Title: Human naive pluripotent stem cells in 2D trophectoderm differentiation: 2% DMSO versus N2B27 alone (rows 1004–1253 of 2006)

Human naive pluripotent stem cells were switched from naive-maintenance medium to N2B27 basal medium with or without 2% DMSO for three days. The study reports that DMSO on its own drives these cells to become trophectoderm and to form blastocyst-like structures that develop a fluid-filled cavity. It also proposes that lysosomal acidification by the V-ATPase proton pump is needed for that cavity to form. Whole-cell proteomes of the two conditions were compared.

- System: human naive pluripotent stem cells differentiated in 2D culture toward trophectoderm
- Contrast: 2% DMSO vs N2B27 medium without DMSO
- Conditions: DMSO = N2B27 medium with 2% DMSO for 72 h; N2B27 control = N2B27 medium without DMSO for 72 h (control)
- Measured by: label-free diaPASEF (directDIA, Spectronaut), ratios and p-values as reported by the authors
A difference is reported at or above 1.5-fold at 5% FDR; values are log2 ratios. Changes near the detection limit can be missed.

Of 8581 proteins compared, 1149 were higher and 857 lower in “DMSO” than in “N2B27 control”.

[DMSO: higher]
- Protein phosphatase 1 regulatory subunit 12C (PPP1R12C) — +0.9
- EZH inhibitory protein (EZHIP) — +0.9
- AarF domain-containing protein kinase 1 (ADCK1) — +0.9
- Midkine (MDK) — +0.9
- Beta-hexosaminidase subunit beta (HEXB) — +0.9
- Dihydroxyacetone phosphate acyltransferase (GNPAT) — +0.9
- TBC1 domain family member 1 (TBC1D1) — +0.9
- Lysosomal Pro-X carboxypeptidase (PRCP) — +0.9
- Zinc finger FYVE domain-containing protein 1 (ZFYVE1) — +0.9
- Sorting nexin-18 (SNX18) — +0.9
- Trimeric intracellular cation channel type B (TMEM38B) — +0.9
- Tetratricopeptide repeat protein 7A (TTC7A) — +0.9
- Protein O-linked-mannose beta-1,2-N-acetylglucosaminyltransferase 1 (POMGNT1) — +0.9
- CMP-sialic acid transporter (SLC35A1) — +0.9
- Peroxisomal coenzyme A diphosphatase NUDT7 (NUDT7) — +0.9
- Ergosterol biosynthetic protein 28 homolog (ERG28) — +0.9
- Pleckstrin homology-like domain family B member 1 (PHLDB1) — +0.9
- Equilibrative nucleoside transporter 3 (SLC29A3) — +0.9
- Dual specificity mitogen-activated protein kinase kinase 6 (MAP2K6) — +0.9
- Transcriptional-regulating factor 1 (TRERF1) — +0.9
- Synapsin-1 (SYN1) — +0.9
- Heterochromatin protein 1-binding protein 3 (HP1BP3) — +0.9
- Protein HEXIM1 (HEXIM1) — +0.9
- 5'-nucleotidase domain-containing protein 1 (NT5DC1) — +0.9
- Myelin protein zero-like protein 1 (MPZL1) — +0.9
- Glycerophosphodiester phosphodiesterase 1 (GDE1) — +0.9
- B-cell receptor-associated protein 29 (BCAP29) — +0.9
- Single-stranded DNA-binding protein 3 (SSBP3) — +0.9
- V-type proton ATPase catalytic subunit A (ATP6V1A) — +0.9
- Medium-chain specific acyl-CoA dehydrogenase, mitochondrial (ACADM) — +0.9
- Centrosomal protein of 170 kDa protein B (CEP170B) — +0.9
- Adipocyte plasma membrane-associated protein (APMAP) — +0.9
- Roundabout homolog 1 (ROBO1) — +0.9
- Catenin alpha-1 (CTNNA1) — +0.9
- Transmembrane protein 184C (TMEM184C) — +0.9
- PRA1 family protein 3 (ARL6IP5) — +0.9
- Ubiquitin carboxyl-terminal hydrolase 30 (USP30) — +0.9
- Melanoma-associated antigen D1 (MAGED1) — +0.9
- ATPase PAAT (PAAT) — +0.9
- Maleylacetoacetate isomerase (GSTZ1) — +0.9
- Xaa-Pro aminopeptidase 1 (XPNPEP1) — +0.9
- InaD-like protein (PATJ) — +0.9
- Myocardin-related transcription factor B (MRTFB) — +0.9
- Probable serine carboxypeptidase CPVL (CPVL) — +0.9
- Islet cell autoantigen 1 (ICA1) — +0.9
- Fidgetin-like protein 1 (FIGNL1) — +0.9
- Cordon-bleu protein-like 1 (COBLL1) — +0.9
- Cingulin (CGN) — +0.8
- Serine/threonine-protein kinase 38 (STK38) — +0.8
- V-type proton ATPase subunit E 2 (ATP6V1E2) — +0.8
- Methyl-CpG-binding domain protein 1 (MBD1) — +0.8
- LIM domain-containing protein ajuba (AJUBA) — +0.8
- CDGSH iron-sulfur domain-containing protein 2 (CISD2) — +0.8
- Heat shock 70 kDa protein 4L (HSPA4L) — +0.8
- Catenin beta-1 (CTNNB1) — +0.8
- Prolyl 4-hydroxylase subunit alpha-2 (P4HA2) — +0.8
- Extended synaptotagmin-2 (ESYT2) — +0.8
- Probable phospholipid-transporting ATPase IIA (ATP9A) — +0.8
- Peroxisomal bifunctional enzyme (EHHADH) — +0.8
- Mitochondrial pyruvate carrier 1 (MPC1) — +0.8
- Mevalonate kinase (MVK) — +0.8
- Very-long-chain (3R)-3-hydroxyacyl-CoA dehydratase 2 (HACD2) — +0.8
- Transmembrane and coiled-coil domain-containing protein 4 (TMCO4) — +0.8
- Polypeptide N-acetylgalactosaminyltransferase 4 (GALNT4) — +0.8
- Sterol regulatory element-binding protein cleavage-activating protein (SCAP) — +0.8
- Keratin, type II cytoskeletal 8 (KRT8) — +0.8
- Plasma membrane calcium-transporting ATPase 1 (ATP2B1) — +0.8
- E3 ubiquitin-protein ligase TRIM38 (TRIM38) — +0.8
- Metallophosphoesterase 1 (MPPE1) — +0.8
- Zinc phosphodiesterase ELAC protein 1 (ELAC1) — +0.8
- Complement decay-accelerating factor (CD55) — +0.8
- Cytoplasmic aconitate hydratase (ACO1) — +0.8
- Hematopoietic lineage cell-specific protein (HCLS1) — +0.8
- L-xylulose reductase (DCXR) — +0.8
- Mitochondrial 10-formyltetrahydrofolate dehydrogenase (ALDH1L2) — +0.8
- DENN domain-containing protein 2B (DENND2B) — +0.8
- NF-kappa-B inhibitor-interacting Ras-like protein 2 (NKIRAS2) — +0.8
- Lysosomal acid lipase/cholesteryl ester hydrolase (LIPA) — +0.8
- Serine/threonine-protein kinase ATR (ATR) — +0.8
- Protein tyrosine phosphatase type IVA 2 (PTP4A2) — +0.8
- Laminin subunit beta-2 (LAMB2) — +0.8
- Protocadherin-18 (PCDH18) — +0.8
- Attractin (ATRN) — +0.8
- Inactive tyrosine-protein kinase 7 (PTK7) — +0.8
- Acireductone dioxygenase (ADI1) — +0.8
- Zinc finger protein 703 (ZNF703) — +0.8
- BRO1 domain-containing protein BROX (BROX) — +0.8
- G-protein coupled receptor family C group 5 member C (GPRC5C) — +0.8
- UPF0462 protein C4orf33 (C4orf33) — +0.8
- Histone-lysine N-methyltransferase SMYD3 (SMYD3) — +0.8
- Trophoblast glycoprotein (TPBG) — +0.8
- Short-chain dehydrogenase/reductase 3 (DHRS3) — +0.8
- Neuron navigator 2 (NAV2) — +0.8
- ATR-interacting protein (ATRIP) — +0.8
- Prolyl 4-hydroxylase subunit alpha-1 (P4HA1) — +0.8
- CREB-regulated transcription coactivator 1 (CRTC1) — +0.8
- N-acylethanolamine-hydrolyzing acid amidase (NAAA) — +0.8
- Bisphosphoglycerate mutase (BPGM) — +0.8
- Ubiquitin carboxyl-terminal hydrolase 38 (USP38) — +0.8
- Protein phosphatase 1 regulatory subunit 3D (PPP1R3D) — +0.8
- EPM2A-interacting protein 1 (EPM2AIP1) — +0.8
- Acetoacetyl-CoA synthetase (AACS) — +0.8
- BCL-6 corepressor-like protein 1 (BCORL1) — +0.8
- Uncharacterized protein FLJ45252 (Q6ZSR9) — +0.8
- Rabankyrin-5 (ANKFY1) — +0.8
- Golgi-specific brefeldin A-resistance guanine nucleotide exchange factor 1 (GBF1) — +0.8
- Integrin alpha-5 (ITGA5) — +0.8
- Acyl-CoA synthetase short-chain family member 3, mitochondrial (ACSS3) — +0.8
- Tyrosine-protein kinase SYK (SYK) — +0.8
- Non-receptor tyrosine-protein kinase TYK2 (TYK2) — +0.8
- Interferon-induced protein with tetratricopeptide repeats 5 (IFIT5) — +0.8
- Protein cereblon (CRBN) — +0.8
- Peroxisomal membrane protein 11B (PEX11B) — +0.8
- Mitochondrial pyruvate carrier 2 (MPC2) — +0.8
- Pterin-4-alpha-carbinolamine dehydratase (PCBD1) — +0.8
- Toll-interacting protein (TOLLIP) — +0.8
- Isochorismatase domain-containing protein 1 (ISOC1) — +0.8
- H(+)/Cl(-) exchange transporter 5 (CLCN5) — +0.8
- Lysophospholipase-like protein 1 (LYPLAL1) — +0.8
- Disintegrin and metalloproteinase domain-containing protein 15 (ADAM15) — +0.8
- Endoplasmic reticulum-Golgi intermediate compartment protein 1 (ERGIC1) — +0.8
- Signal transducer and activator of transcription 2 (STAT2) — +0.8
- Probable glutathione peroxidase 8 (GPX8) — +0.8
- Mitochondrial glutathione transporter SLC25A40 (SLC25A40) — +0.8
- B-cell CLL/lymphoma 7 protein family member C (BCL7C) — +0.8

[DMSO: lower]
- Mitochondrial basic amino acids transporter (SLC25A29) — -0.8
- Fibroblast growth factor receptor 4 (FGFR4) — -0.8
- DNA-directed RNA polymerase I subunit RPA49 (POLR1E) — -0.8
- Paxillin (PXN) — -0.8
- Ubiquitin carboxyl-terminal hydrolase 33 (USP33) — -0.8
- Transgelin (TAGLN) — -0.8
- Centromere-associated protein E (CENPE) — -0.8
- Fibronectin type III and SPRY domain-containing protein 1 (FSD1) — -0.8
- Contactin-associated protein-like 3B (CNTNAP3B) — -0.8
- Cytidine deaminase (CDA) — -0.8
- Sentrin-specific protease 2 (SENP2) — -0.8
- General transcription factor II-I repeat domain-containing protein 1 (GTF2IRD1) — -0.8
- Tyrosine-protein kinase receptor TYRO3 (TYRO3) — -0.8
- Acyl-coenzyme A thioesterase 13 (ACOT13) — -0.8
- Tripartite motif-containing protein 16 (TRIM16) — -0.8
- RRP15-like protein (RRP15) — -0.8
- Capping protein, Arp2/3 and myosin-I linker protein 2 (CARMIL2) — -0.8
- PHD finger protein 23 (PHF23) — -0.8
- NADH dehydrogenase [ubiquinone] 1 alpha subcomplex assembly factor 4 (NDUFAF4) — -0.8
- Solute carrier family 2, facilitated glucose transporter member 1 (SLC2A1) — -0.8
- Translocation protein SEC63 homolog (SEC63) — -0.8
- Queuine tRNA-ribosyltransferase catalytic subunit 1 (QTRT1) — -0.8
- Diphosphoinositol polyphosphate phosphohydrolase 2 (NUDT4) — -0.8
- Sodium- and chloride-dependent creatine transporter 1 (SLC6A8) — -0.8
- Pre-rRNA-processing protein TSR1 homolog (TSR1) — -0.8
- Survival motor neuron protein (SMN1) — -0.8
- Rho GTPase-activating protein SYDE1 (SYDE1) — -0.8
- Transmembrane channel-like protein 7 (TMC7) — -0.8
- DNA repair and recombination protein RAD54-like (RAD54L) — -0.8
- Atypical kinase COQ8A, mitochondrial (COQ8A) — -0.8
- Zinc finger SWIM domain-containing protein 1 (ZSWIM1) — -0.8
- RNA-binding protein Nova-1 (NOVA1) — -0.8
- Glutamine amidotransferase-like class 1 domain-containing protein 1 (GATD1) — -0.8
- DDB1- and CUL4-associated factor 15 (DCAF15) — -0.8
- SH3 and PX domain-containing protein 2A (SH3PXD2A) — -0.8
- E3 ubiquitin-protein ligase RNF114 (RNF114) — -0.7
- Importin-5 (IPO5) — -0.7
- S-adenosylmethionine decarboxylase proenzyme (AMD1) — -0.7
- MAP kinase-activated protein kinase 3 (MAPKAPK3) — -0.7
- FYVE, RhoGEF and PH domain-containing protein 4 (FGD4) — -0.7
- Probable helicase senataxin (SETX) — -0.7
- Insulin receptor substrate 1 (IRS1) — -0.7
- Poly(A) polymerase gamma (PAPOLG) — -0.7
- Solute carrier family 23 member 2 (SLC23A2) — -0.7
- Low-density lipoprotein receptor (LDLR) — -0.7
- Fanconi anemia group D2 protein (FANCD2) — -0.7
- Superoxide dismutase [Mn], mitochondrial (SOD2) — -0.7
- Ubiquitin carboxyl-terminal hydrolase 37 (USP37) — -0.7
- Zinc finger and BTB domain-containing protein 25 (ZBTB25) — -0.7
- POZ-, AT hook-, and zinc finger-containing protein 1 (PATZ1) — -0.7
- Suppressor APC domain-containing protein 2 (SAPCD2) — -0.7
- Protein SHQ1 homolog (SHQ1) — -0.7
- p21-activated protein kinase-interacting protein 1 (PAK1IP1) — -0.7
- MARCKS-related protein (MARCKSL1) — -0.7
- Tastin (TROAP) — -0.7
- Zinc finger protein 552 (ZNF552) — -0.7
- Zinc finger protein 219 (ZNF219) — -0.7
- Apoptosis-associated speck-like protein containing a CARD (PYCARD) — -0.7
- Signal transducer and activator of transcription 6 (STAT6) — -0.7
- Probable RNA polymerase II nuclear localization protein SLC7A6OS (SLC7A6OS) — -0.7
- Cysteine and glycine-rich protein 2 (CSRP2) — -0.7
- Centromere protein H (CENPH) — -0.7
- Phostensin (PPP1R18) — -0.7
- Spermatogenesis-associated protein 33 (SPATA33) — -0.7
- Sperm-associated antigen 5 (SPAG5) — -0.7
- Ribosomal RNA processing protein 36 homolog (RRP36) — -0.7
- Frizzled-7 (FZD7) — -0.7
- Nucleoplasmin-3 (NPM3) — -0.7
- DNA mismatch repair protein Mlh3 (MLH3) — -0.7
- Zinc finger and BTB domain-containing protein 2 (ZBTB2) — -0.7
- Proteasome adapter and scaffold protein ECM29 (ECPAS) — -0.7
- Outer kinetochore KNL1 complex subunit ZWINT (ZWINT) — -0.7
- E3 ubiquitin-protein ligase CBL-C (CBLC) — -0.7
- G patch domain-containing protein 4 (GPATCH4) — -0.7
- eIF5-mimic protein 1 (BZW2) — -0.7
- Kinesin-like protein KIF22 (KIF22) — -0.7
- Protein phosphatase 1G (PPM1G) — -0.7
- rRNA methyltransferase 2, mitochondrial (MRM2) — -0.7
- Eukaryotic initiation factor 4A-II (EIF4A2) — -0.7
- U3 small nucleolar RNA-associated protein 4 homolog (UTP4) — -0.7
- Zinc finger protein 492 (ZNF492) — -0.7
- Long-chain-fatty-acid--CoA ligase 4 (ACSL4) — -0.7
- Unconventional myosin-Ig (MYO1G) — -0.7
- Leucine-rich repeat transmembrane protein FLRT3 (FLRT3) — -0.7
- Putative nascent polypeptide-associated complex subunit alpha-like protein (NACA4P) — -0.7
- Kinesin-like protein KIF20A (KIF20A) — -0.7
- Protein ecdysoneless homolog (ECD) — -0.7
- Serine/threonine-protein kinase RIO1 (RIOK1) — -0.7
- Tripartite motif-containing protein 43B (TRIM43B/TRIM43) — -0.7
- Receptor expression-enhancing protein 6 (REEP6) — -0.7
- Protein FAM83F (FAM83F) — -0.7
- Histone H3-like centromeric protein A (CENPA) — -0.7
- Sushi repeat-containing protein SRPX (SRPX) — -0.7
- Zinc finger protein 667 (ZNF667) — -0.7
- Haloacid dehalogenase-like hydrolase domain-containing 5 (HDHD5) — -0.7
- Putative transcription factor Ovo-like 1 (OVOL1) — -0.7
- Uridine-cytidine kinase 2 (UCK2) — -0.7
- Acetyl-CoA carboxylase 2 (ACACB) — -0.7
- DNA mismatch repair protein Msh2 (MSH2) — -0.7
- snRNA-activating protein complex subunit 4 (SNAPC4) — -0.7
- Histone acetyltransferase KAT7 (KAT7) — -0.7
- Ribosome biogenesis protein WDR12 (WDR12) — -0.7
- Spartin (SPART) — -0.7
- Dehydrodolichyl diphosphate synthase complex subunit NUS1 (NUS1) — -0.7
- Phosphoenolpyruvate carboxykinase [GTP], mitochondrial (PCK2) — -0.7
- Prolyl 3-hydroxylase OGFOD1 (OGFOD1) — -0.7
- Sorting nexin-27 (SNX27) — -0.7
- Lon protease homolog, mitochondrial (LONP1) — -0.7
- NADH-cytochrome b5 reductase 2 (CYB5R2) — -0.7
- Urokinase-type plasminogen activator (PLAU) — -0.7
- Snurportin-1 (SNUPN) — -0.7
- Nucleolar protein 11 (NOL11) — -0.7
- Protein LSM14 homolog B (LSM14B) — -0.7
- Sterile alpha motif domain-containing protein 1 (SAMD1) — -0.7
- 28S rRNA (cytosine(4447)-C(5))-methyltransferase (NOP2) — -0.7
- Zinc finger protein 771 (ZNF771) — -0.7
- Collagen alpha-3(IX) chain (COL9A3) — -0.7
- Box C/D snoRNA protein 1 (ZNHIT6) — -0.7
- Pumilio homolog 3 (PUM3) — -0.7
- Pyridoxal kinase (PDXK) — -0.7
- ADP-ribose glycohydrolase OARD1 (OARD1) — -0.7
- Phosphoribosyl pyrophosphate synthase-associated protein 1 (PRPSAP1) — -0.7
- Zinc finger protein RFP (TRIM27) — -0.7
- Serine/threonine-protein kinase Nek6 (NEK6) — -0.7
- ATP-dependent RNA helicase DDX39A (DDX39A) — -0.7